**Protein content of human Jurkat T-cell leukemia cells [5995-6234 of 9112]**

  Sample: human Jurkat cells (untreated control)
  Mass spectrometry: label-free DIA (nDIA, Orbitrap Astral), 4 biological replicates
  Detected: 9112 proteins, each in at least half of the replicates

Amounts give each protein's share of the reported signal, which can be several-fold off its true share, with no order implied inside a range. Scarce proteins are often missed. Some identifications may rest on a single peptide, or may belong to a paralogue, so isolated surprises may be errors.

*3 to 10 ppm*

| symbol | description |
| --- | --- |
| ABCD2 | ATP-binding cassette sub-family D member 2 |
| ABRAXAS1 | BRCA1-A complex subunit Abraxas 1 |
| ACAP1 | Arf-GAP with coiled-coil, ANK repeat and PH domain-containing protein 1 |
| ACSL6 | Long-chain-fatty-acid--CoA ligase 6 |
| AGAP3 | Arf-GAP with GTPase, ANK repeat and PH domain-containing protein 3 |
| AGPAT3 | 1-acyl-sn-glycerol-3-phosphate acyltransferase gamma |
| ALKBH2 | DNA oxidative demethylase ALKBH2 |
| ALKBH3 | Alpha-ketoglutarate-dependent dioxygenase alkB homolog 3 |
| AMZ2 | Archaemetzincin-2 |
| ANAPC15 | Anaphase-promoting complex subunit 15 |
| ANKRD50 | Ankyrin repeat domain-containing protein 50 |
| AP5M1 | AP-5 complex subunit mu-1 |
| APOBEC3B | DNA dC->dU-editing enzyme APOBEC-3B |
| ARFRP1 | ADP-ribosylation factor-related protein 1 |
| ARNT | Aryl hydrocarbon receptor nuclear translocator |
| ARSB | Arylsulfatase B |
| ASB1 | Ankyrin repeat and SOCS box protein 1 |
| ASPH | Aspartyl/asparaginyl beta-hydroxylase |
| ATAT1 | Alpha-tubulin N-acetyltransferase 1 |
| ATF2 | Cyclic AMP-dependent transcription factor ATF-2 |
| ATG12 | Ubiquitin-like protein ATG12 |
| ATP9B | Probable phospholipid-transporting ATPase IIB |
| B3GLCT | Beta-1,3-glucosyltransferase |
| BAD | Bcl2-associated agonist of cell death |
| BARD1 | BRCA1-associated RING domain protein 1 |
| BCL2 | Apoptosis regulator Bcl-2 |
| BMP2K | BMP-2-inducible protein kinase |
| BRCA2 | Breast cancer type 2 susceptibility protein |
| BTD | Biotinidase |
| C2orf69 | Mitochondrial protein C2orf69 |
| CALCOCO1 | Calcium-binding and coiled-coil domain-containing protein 1 |
| CAMLG | Guided entry of tail-anchored proteins factor CAMLG |
| CCDC85C | Coiled-coil domain-containing protein 85C |
| CCNC | Cyclin-C |
| CCP110 | Centriolar coiled-coil protein of 110 kDa |
| CD320 | CD320 antigen |
| CDC6 | Cell division control protein 6 homolog |
| CDK10 | Cyclin-dependent kinase 10 |
| CDK18 | Cyclin-dependent kinase 18 |
| CDR2 | Cerebellar degeneration-related protein 2 |
| CHCHD7 | Coiled-coil-helix-coiled-coil-helix domain-containing protein 7 |
| CINP | Cyclin-dependent kinase 2-interacting protein |
| CKLF | Chemokine-like factor |
| CLDND1 | Claudin domain-containing protein 1 |
| CNNM4 | Metal transporter CNNM4 |
| COX14 | Cytochrome c oxidase assembly protein COX14 |
| CRTC2 | CREB-regulated transcription coactivator 2 |
| CUEDC2 | CUE domain-containing protein 2 |
| CYB561A3 | Lysosomal membrane ascorbate-dependent ferrireductase CYB561A3 |
| CYP2U1 | Cytochrome P450 2U1 |
| D2HGDH | D-2-hydroxyglutarate dehydrogenase, mitochondrial |
| DEGS1 | Sphingolipid delta(4)-desaturase DES1 |
| DGKD | Diacylglycerol kinase delta |
| DGLUCY | D-glutamate cyclase, mitochondrial |
| DLG3 | Disks large homolog 3 |
| DMXL2 | DmX-like protein 2 |
| DTWD2 | tRNA-uridine aminocarboxypropyltransferase 2 |
| EPHA3 | Ephrin type-A receptor 3 |
| ERF | ETS domain-containing transcription factor ERF |
| ETS1 | Protein C-ets-1 |
| EVI2B | Protein EVI2B |
| EXT2 | Exostosin-2 |
| EXTL2 | Exostosin-like 2 |
| FBXO28 | F-box only protein 28 |
| FBXO42 | F-box only protein 42 |
| FIRRM | FIGNL1-interacting regulator of recombination and mitosis |
| FITM2 | Acyl-coenzyme A diphosphatase FITM2 |
| FNIP2 | Folliculin-interacting protein 2 |
| FRMD8 | FERM domain-containing protein 8 |
| G6PC3 | Glucose-6-phosphatase 3 |
| GALNT12 | Polypeptide N-acetylgalactosaminyltransferase 12 |
| GALT | Galactose-1-phosphate uridylyltransferase |
| GNAO1 | Guanine nucleotide-binding protein G(o) subunit alpha |
| GNPTG | N-acetylglucosamine-1-phosphotransferase subunit gamma |
| GRAP | GRB2-related adapter protein |
| GRN | Progranulin |
| HSP90AA4P | Putative heat shock protein HSP 90-alpha A4 |
| IBTK | Inhibitor of Bruton tyrosine kinase |
| ICE2 | Little elongation complex subunit 2 |
| IFIH1 | Interferon-induced helicase C domain-containing protein 1 |
| IMPA2 | Inositol monophosphatase 2 |
| IRF2 | Interferon regulatory factor 2 |
| ITFG1 | T-cell immunomodulatory protein |
| JAK1 | Tyrosine-protein kinase JAK1 |
| JPH1 | Junctophilin-1 |
| KAT6A | Histone acetyltransferase KAT6A |
| KBTBD8 | Kelch repeat and BTB domain-containing protein 8 |
| KDM6A | Lysine-specific demethylase 6A |
| KHK | Ketohexokinase |
| KHNYN | Protein KHNYN |
| KIF18A | Kinesin-like protein KIF18A |
| KLHL7 | Kelch-like protein 7 |
| KMT2C | Histone-lysine N-methyltransferase 2C |
| KREMEN2 | Kremen protein 2 |
| L3MBTL3 | Lethal(3)malignant brain tumor-like protein 3 |
| LIAT1 | Protein LIAT1 |
| LIMS2 | LIM and senescent cell antigen-like-containing domain protein 2 |
| LPCAT4 | Lysophospholipid acyltransferase LPCAT4 |
| LPIN2 | Phosphatidate phosphatase LPIN2 |
| LRRC8D | Volume-regulated anion channel subunit LRRC8D |
| LYRM4 | LYR motif-containing protein 4 |
| MAFF | Transcription factor MafF |
| MAML1 | Mastermind-like protein 1 |
| MAN1A2 | Mannosyl-oligosaccharide 1,2-alpha-mannosidase IB |
| MAPKAP1 | Target of rapamycin complex 2 subunit MAPKAP1 |
| MCEE | Methylmalonyl-CoA epimerase, mitochondrial |
| MED26 | Mediator of RNA polymerase II transcription subunit 26 |
| METTL15 | 12S rRNA N(4)-cytidine methyltransferase METTL15 |
| MICAL2 | [F-actin]-monooxygenase MICAL2 |
| MICAL3 | [F-actin]-monooxygenase MICAL3 |
| MPLKIP | M-phase-specific PLK1-interacting protein |
| MPP2 | MAGUK p55 subfamily member 2 |
| MPRIP | Myosin phosphatase Rho-interacting protein |
| MROH1 | Maestro heat-like repeat-containing protein family member 1 |
| MT-ATP8 | ATP synthase F(0) complex subunit 8 |
| MYB | Transcriptional activator Myb |
| NAB1 | NGFI-A-binding protein 1 |
| NAPRT | Nicotinate phosphoribosyltransferase |
| NDOR1 | NADPH-dependent diflavin oxidoreductase 1 |
| NEK1 | Serine/threonine-protein kinase Nek1 |
| NHERF2 | Na(+)/H(+) exchange regulatory cofactor NHE-RF2 |
| NOCT | Nocturnin |
| NOL4L | Nucleolar protein 4-like |
| NUCB1 | Nucleobindin-1 |
| ORC1 | Origin recognition complex subunit 1 |
| OSBPL2 | Oxysterol-binding protein-related protein 2 |
| OSTM1 | Osteopetrosis-associated transmembrane protein 1 |
| OVCA2 | Esterase OVCA2 |
| OXNAD1 | Oxidoreductase NAD-binding domain-containing protein 1 |
| PANK2 | Pantothenate kinase 2, mitochondrial |
| PARD6B | Partitioning defective 6 homolog beta |
| PARS2 | Probable proline--tRNA ligase, mitochondrial |
| PDCD7 | Programmed cell death protein 7 |
| PEAK1 | Inactive tyrosine-protein kinase PEAK1 |
| PEX5L | PEX5-related protein |
| PGAP2 | Acyltransferase PGAP2 |
| PHAF1 | Phagosome assembly factor 1 |
| PHF19 | PHD finger protein 19 |
| PIAS1 | E3 SUMO-protein ligase PIAS1 |
| PIK3CD | Phosphatidylinositol 4,5-bisphosphate 3-kinase catalytic subunit delta isoform |
| PIK3R2 | Phosphatidylinositol 3-kinase regulatory subunit beta |
| PITPNC1 | Cytoplasmic phosphatidylinositol transfer protein 1 |
| PKIG | cAMP-dependent protein kinase inhibitor gamma |
| PKP4 | Plakophilin-4 |
| PNMA2 | Paraneoplastic antigen Ma2 |
| PNPLA2 | Patatin-like phospholipase domain-containing protein 2 |
| POLE2 | DNA polymerase epsilon subunit 2 |
| POLK | DNA polymerase kappa |
| POLR3G | DNA-directed RNA polymerase III subunit RPC7 |
| POLR3H | DNA-directed RNA polymerase III subunit RPC8 |
| POMK | Protein O-mannose kinase |
| PPOX | Protoporphyrinogen oxidase |
| PPP2R3B | Serine/threonine-protein phosphatase 2A regulatory subunit B'' subunit beta |
| PPTC7 | Protein phosphatase PTC7 homolog |
| PRAME | Melanoma antigen preferentially expressed in tumors |
| PRDM15 | PR domain zinc finger protein 15 |
| PRKRIP1 | PRKR-interacting protein 1 |
| PRMT6 | Protein arginine N-methyltransferase 6 |
| PRMT9 | Protein arginine N-methyltransferase 9 |
| PRPF40B | Pre-mRNA-processing factor 40 homolog B |
| PRR11 | Proline-rich protein 11 |
| PTPMT1 | Phosphatidylglycerophosphatase and protein-tyrosine phosphatase 1 |
| PUS3 | tRNA pseudouridine(38/39) synthase |
| RAC3 | Ras-related C3 botulinum toxin substrate 3 |
| RC3H1 | Roquin-1 |
| RERE | Arginine-glutamic acid dipeptide repeats protein |
| RIOK3 | Serine/threonine-protein kinase RIO3 |
| RLIG1 | RNA ligase 1 |
| RPL26L1 | Ribosomal protein uL24-like |
| RRAGA | Ras-related GTP-binding protein A |
| RTTN | Rotatin |
| SCYL3 | Protein-associating with the carboxyl-terminal domain of ezrin |
| SDF2 | Stromal cell-derived factor 2 |
| SEC14L2 | SEC14-like protein 2 |
| SGSH | N-sulphoglucosamine sulphohydrolase |
| SH3BP1 | SH3 domain-binding protein 1 |
| SIGIRR | Single Ig IL-1-related receptor |
| SIK3 | Serine/threonine-protein kinase SIK3 |
| SIKE1 | Suppressor of IKBKE 1 |
| SIN3B | Paired amphipathic helix protein Sin3b |
| SLC11A2 | Natural resistance-associated macrophage protein 2 |
| SLC16A7 | Monocarboxylate transporter 2 |
| SLC25A16 | Solute carrier family 25 member 16 |
| SLC25A25 | Mitochondrial adenyl nucleotide antiporter SLC25A25 |
| SLC5A3 | Sodium/myo-inositol cotransporter |
| SLC6A6 | Sodium- and chloride-dependent taurine transporter |
| SMAD3 | Mothers against decapentaplegic homolog 3 |
| SMDT1 | Essential MCU regulator, mitochondrial |
| SNRNP48 | U11/U12 small nuclear ribonucleoprotein 48 kDa protein |
| SPICE1 | Spindle and centriole-associated protein 1 |
| SPPL2B | Signal peptide peptidase-like 2B |
| ST13P5 | Putative protein FAM10A5 |
| STIL | SCL-interrupting locus protein |
| STIM2 | Stromal interaction molecule 2 |
| STN1 | CST complex subunit STN1 |
| TAF1A | TATA box-binding protein-associated factor RNA polymerase I subunit A |
| TAF5L | TAF5-like RNA polymerase II p300/CBP-associated factor-associated factor 65 kDa subunit 5L |
| TBC1D7 | TBC1 domain family member 7 |
| TDRKH | Tudor and KH domain-containing protein |
| TFAP4 | Transcription factor AP-4 |
| TGIF2 | Homeobox protein TGIF2 |
| TMEM115 | Transmembrane protein 115 |
| TMEM167B | Protein kish-B |
| TMEM185B | Transmembrane protein 185B |
| TMEM237 | Transmembrane protein 237 |
| TMEM87B | Transmembrane protein 87B |
| TMEM9 | Proton-transporting V-type ATPase complex assembly regulator TMEM9 |
| TNFRSF8 | Tumor necrosis factor receptor superfamily member 8 |
| TRAPPC9 | Trafficking protein particle complex subunit 9 |
| TRIM3 | Tripartite motif-containing protein 3 |
| TRIOBP | TRIO and F-actin-binding protein |
| TRPC4AP | Short transient receptor potential channel 4-associated protein |
| TTC39A | Tetratricopeptide repeat protein 39A |
| TUBA8 | Tubulin alpha-8 chain |
| TUBGCP6 | Gamma-tubulin complex component 6 |
| TXNRD3 | Thioredoxin reductase 3 |
| TYSND1 | Peroxisomal leader peptide-processing protease |
| UBN2 | Ubinuclein-2 |
| UNC93B1 | Protein unc-93 homolog B1 |
| UPRT | Uracil phosphoribosyltransferase homolog |
| USP42 | Ubiquitin carboxyl-terminal hydrolase 42 |
| UXS1 | UDP-glucuronic acid decarboxylase 1 |
| VANGL1 | Vang-like protein 1 |
| VPS13B | Intermembrane lipid transfer protein VPS13B |
| WDR13 | WD repeat-containing protein 13 |
| WDR20 | WD repeat-containing protein 20 |
| XPA | DNA repair protein complementing XP-A cells |
| YBEY | Endoribonuclease YbeY |
| YPEL5 | Protein yippee-like 5 |
| ZBTB40 | Zinc finger and BTB domain-containing protein 40 |
| ZEB1 | Zinc finger E-box-binding homeobox 1 |
| ZER1 | Protein zer-1 homolog |
| ZFAND1 | AN1-type zinc finger protein 1 |
| ZHX3 | Zinc fingers and homeoboxes protein 3 |
| ZNF24 | Zinc finger protein 24 |
| ZNF511 | Zinc finger protein 511 |
| ZNF574 | Zinc finger protein 574 |
| ZNF644 | Zinc finger protein 644 |
| ZNF827 | Zinc finger protein 827 |
| ZNRF2 | E3 ubiquitin-protein ligase ZNRF2 |